## Rattus norvegicus Mitochondrial carrier homolog 1 (Mtch1) [B0BN30]

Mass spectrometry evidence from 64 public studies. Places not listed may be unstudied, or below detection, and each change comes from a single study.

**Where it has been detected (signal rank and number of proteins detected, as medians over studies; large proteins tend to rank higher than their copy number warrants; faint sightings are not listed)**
* biotube graft	no. 390 of 1600 (1 study)
* neurointermediate lobe of pituitary	no. 980 of 7400 (2 studies, 960 to 1000)
* medial amygdala	no. 820 of 4500 (1 study)
* spinal cord	no. 1100 of 6700 (2 studies, 890 to 1300)
* atrial cardiomyocytes	no. 1000 of 4400 (1 study)
* cerebral cortex	no. 960 of 3900 (1 study)
* cultured neuronal cells	no. 1300 of 6300 (1 study)
* Sertoli cells	no. 1200 of 4400 (1 study)
* hippocampus	no. 1300 of 4200 (10 studies, middle half 1200 to 1900)
* nucleus accumbens	no. 1500 of 5900 (2 studies, 1500 to 1600)
* brain	no. 1200 of 3300 (5 studies, 310 to 1700)
* heart left ventricle	no. 1200 of 3600 (2 studies, 1100 to 1400)
* cardiomyocytes	no. 1500 of 5500 (1 study)
* heart	no. 1400 of 4500 (6 studies, 1100 to 2400)
* trigeminal ganglion	no. 1500 of 4800 (1 study)
* oligodendrocyte precursor cells	no. 1300 of 3400 (1 study)
* neocortex	no. 1300 of 3300 (1 study)
* medial prefrontal cortex	no. 1500 of 4500 (1 study)
* kidney tubules	no. 1800 of 5900 (1 study)
* INS-1E cells	no. 2300 of 10000 (1 study)
* bone marrow mesenchymal stromal cells	no. 2000 of 7300 (1 study)
* glomerulus	no. 1900 of 6200 (1 study)
* cerebellar white matter	no. 1700 of 4900 (1 study)
* spinal dorsal horn	no. 1000 of 1700 (1 study)
* NR8383 cells	no. 1900 of 6000 (1 study)
* left atrium	no. 1900 of 5600 (1 study)
* cortical neurons	no. 1400 of 3300 (2 studies, 790 to 2100)
* left ventricle	no. 1900 of 5400 (1 study)
* cerebellum molecular layer	no. 1800 of 5100 (1 study)
* ovary	no. 1300 of 2400 (1 study)
* cardiomyocyte-neuron co-culture	no. 1300 of 2500 (1 study)
* right atrium	no. 2000 of 5700 (1 study)
* primitive heart tube	no. 2300 of 7100 (1 study)
* submandibular gland	no. 1900 of 4700 (1 study)
* INS-1 cells	no. 2200 of 5000 (1 study)
* kidney	no. 2500 of 6200 (4 studies, 1700 to 3000)
* heart primordium	no. 2700 of 7200 (1 study)
* frontal cortex	no. 2500 of 5800 (2 studies, 1700 to 3400)
* prostate	no. 2100 of 3900 (1 study)
* liver	no. 2400 of 4600 (3 studies, 2300 to 2500)
* right ventricle	no. 2600 of 5300 (1 study)
* PC12 cells	no. 2400 of 3600 (1 study)
* spermatocytes	no. 2700 of 4300 (1 study)
* R28 cells	no. 2800 of 4200 (1 study)
* testis	no. 3800 of 5600 (1 study)

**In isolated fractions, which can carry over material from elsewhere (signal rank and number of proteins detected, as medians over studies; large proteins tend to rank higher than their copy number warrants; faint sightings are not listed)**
* INS-1E cells, nucleus	no. 590 of 9300 (1 study)
* hippocampus, synaptosomes	no. 460 of 2100 (1 study)
* L6 myoblasts, membranes	no. 900 of 6200 (1 study)
* frontal cortex, synaptosomes	no. 1100 of 6700 (1 study)
* hippocampus, synaptoneurosomes	no. 1100 of 3800 (1 study)
* INS-1E cells, membranes	no. 1900 of 9300 (1 study)

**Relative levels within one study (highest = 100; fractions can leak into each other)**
* fractions of INS-1E cells: nucleus 100, membranes 12, whole 10, cytoplasm 1

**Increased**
* angiotumoroids of primary rat breast tumor cells co-cultured with adipose-derived microvascular fragments in low-attachment culture vs spheroids of primary rat breast tumor cells grown in low-attachment culture; angiotumoroid (tumor cells plus microvascular fragments) vs tumor cell spheroid: 1.7-fold (n=4)

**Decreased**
* membrane-enriched fraction of rat L6 myoblast cell line differentiated into myotubes; 7-day myotubes vs undifferentiated myoblasts: 1.4-fold (n=3)

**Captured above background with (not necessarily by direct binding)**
* streptavidin pull-downs of pacSph-labelled sphingolipid-protein complexes from Sgpl1-knockout rat Ins1E cells; UV crosslinking vs no UV, after pacSph labelling: 2.9-fold (n=4, technical repeats)

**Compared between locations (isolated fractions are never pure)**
* Rattus norvegicus; brain vs liver: quantified only in brain (n=3)
* Rattus norvegicus INS-1E cells; cytoplasm vs total lysate: 30-fold lower (n=3)
* Rattus norvegicus INS-1E cells; nucleus vs total lysate: 8.4-fold higher (n=3)